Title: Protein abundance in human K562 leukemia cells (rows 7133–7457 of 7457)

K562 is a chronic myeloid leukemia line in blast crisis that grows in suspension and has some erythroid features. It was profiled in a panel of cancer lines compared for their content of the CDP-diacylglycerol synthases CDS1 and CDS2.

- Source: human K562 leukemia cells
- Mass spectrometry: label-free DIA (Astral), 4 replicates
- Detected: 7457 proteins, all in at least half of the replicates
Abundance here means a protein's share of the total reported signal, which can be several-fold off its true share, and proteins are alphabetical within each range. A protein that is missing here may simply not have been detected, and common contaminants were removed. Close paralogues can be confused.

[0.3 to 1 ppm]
- ACTR3B
- ADAMTSL4
- ADCK1
- ADCY3
- AGO3
- AMPD2
- ANKIB1
- AP5B1
- APBB2
- ARHGAP11A
- ARHGAP9
- ATP4A
- AXIN1
- BLOC1S1
- BRCA2
- C1orf43
- C22orf39
- C2orf76
- CABLES2
- CARD11
- CCDC24
- CCDC8
- CCDC82
- CDC14A
- CDCA7
- CEBPZOS
- CENPO
- CEP104
- CEP83
- CHFR
- CNNM2
- CNTROB
- COP1
- CYP2S1
- DBF4
- DCAF5
- DEF8
- DESI2
- DMWD
- DMXL2
- DNAJC25
- DNMT3A
- DOK3
- DONSON
- DSTYK
- EDEM2
- EIF4EBP2
- EMC9
- ENKD1
- ENTPD5
- ERCC8
- EVI2B
- EXTL2
- FAM117B
- FAM185A
- FAM204A
- FAM219B
- FAM83G
- FANCB
- FANCF
- FBXO46
- FRRS1L
- FUT11
- FUT4
- FZR1
- GFOD2
- GKAP1
- GPX3
- GRAMD1A
- HEXIM2
- HYCC2
- ICE1
- IFT122
- IFT52
- ING5
- INO80C
- INTS6L
- IPP
- ITGB1BP1
- KBTBD6/KBTBD7
- KLF3/KLF12
- KLHDC2
- KLHL8
- KXD1
- LTO1
- LYL1
- LYRM1
- MAP3K6
- MAPK12
- MBTPS2
- MEGF8
- MEX3A
- MFSD11
- MFSD6
- MFSD9
- MIGA2
- MINDY2
- MINDY4
- MKRN3
- MNX1
- MOSPD3
- MTMR4
- NDC1
- NMNAT3
- NPRL2
- NR1H2
- NRBP2
- NRIP1
- NSUN7
- NUDT6
- ODAD1
- PANK1
- PANK3
- PBRM1
- PCNX3
- PEX10
- PGAP6
- PGGHG
- PHF20L1
- PLEKHG2
- PLEKHH3
- PNMA8A
- POC1A
- PPP2R3B
- PRR14
- PRR14L
- PTPDC1
- PTTG1
- R3HCC1L
- RASSF3
- RCBTB1
- REX1BD
- RINL
- RNPEPL1
- ROPN1B/ROPN1
- RUBCN
- RUNDC1
- SECISBP2
- SECISBP2L
- SEMA7A
- SGSM3
- SH2B3
- SH3BP2
- SLC25A30
- SLC26A2
- SLC40A1
- SNRNP35
- SNX25
- SP4
- SPA17
- SPATA33
- SREBF1
- ST3GAL1
- STK35
- SUMF1
- TAF1C
- TATDN2
- TBXA2R
- TCF4
- TFDP2
- TGFBR3
- TIGD2
- TIMM10B
- TMEM102
- TMEM242
- TMEM67
- TPP1
- TYW5
- UBE2E2
- UBXN2A
- UQCC4
- ZBTB14
- ZBTB39
- ZC3H10
- ZC3H12A
- ZDHHC20
- ZDHHC7
- ZFP1
- ZNF195
- ZNF280D
- ZNF518B
- ZNF639
- ZNF652
- ZNF692

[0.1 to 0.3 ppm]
- ADIPOR1
- AHI1
- AMN1
- ANKS3
- ARL4A
- ATP13A2
- ATPSCKMT
- BCDIN3D
- BICRAL
- BRPF3
- C15orf40
- CASS4
- CD84
- CDPF1
- CDR2
- CHSY1
- CLN8
- CRAMP1
- DNAJB9
- DNASE1L1
- DUS4L
- DUSP10
- DUSP22
- ENOX2
- FAM193B
- FANCE
- FBXL17
- FBXW11
- FBXW2
- FGD6
- FNIP1
- FOXM1
- GABARAPL1
- GBA2
- GNA12
- GORASP1
- HABP2
- HINFP
- HPGD
- HSP90AA2P
- IFNGR1
- INO80D
- KAT2B
- KCTD2
- KEL
- KPNA5
- LNX1
- LRFN1
- MAF1
- MAGI3
- MCPH1
- MEF2A
- MIB2
- MRNIP
- MYNN
- NEFH
- NEK8
- NFIX
- OGG1
- PCGF3
- PCMTD2
- PEX2
- PKD1L3
- PLEKHA8/PLEKHA8P1
- POM121C
- PRIMPOL
- RAPGEF2
- RBM18
- RFX2
- RHBDD1
- RNF115
- RNF141
- RNF167
- RTL8C/RTL8B/RTL8A
- SDC3
- SETD5
- SLC25A23
- SLX4
- ST6GALNAC1
- SUCO
- SUV39H2
- TADA2A
- TCEA2
- TMEM94
- TOPORS
- TRIM6
- TSPYL2
- UBE2E1
- ZMAT5
- ZNF174
- ZNF239
- ZNF696
- ZNF845
- ZRANB3

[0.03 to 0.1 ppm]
- ARHGAP24
- BCLAF3
- BORA
- CCNQ
- CD69
- CLN3
- GOLGA8F
- GPR68
- GRIK5
- HYCC1
- KDM7A
- LIPT1
- MAPK11
- MARK4
- MATK
- MCL1
- MIIP
- MKNK2
- MSL3
- RELN
- RGPD1/RGPD2
- RNF11
- SLC6A8
- SPRED1
- STARD8
- SUPT3H
- TRMT44
- TTC3
- USP35
- UVSSA
- VPS9D1
- ZBTB44
- ZBTB5
- ZC3H6
- ZNF496
- ZNF77
- ZNF813
- ZNF865
- ZSCAN31

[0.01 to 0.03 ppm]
- CBFA2T2
- GFOD1
- KIAA0232
- MED31
- PALB2
- SPHK2
- TMEM219

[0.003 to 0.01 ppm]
- TYRO3